**CCR4-NOT transcription complex subunit 9 (B2RE59) in Homo sapiens**

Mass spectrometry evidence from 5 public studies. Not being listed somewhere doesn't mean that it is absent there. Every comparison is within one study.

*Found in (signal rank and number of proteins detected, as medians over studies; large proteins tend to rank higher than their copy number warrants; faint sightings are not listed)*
T24 cells — no. 1700 of 5700 (1 study)
blood platelets — no. 2100 of 4100 (1 study)
AML cells — no. 3200 of 5700 (1 study)
T2 cells — no. 3200 of 4700 (1 study)
gingival fibroblasts (Homo sapiens with Human alphaherpesvirus 1) — no. 3400 of 5200 (1 study)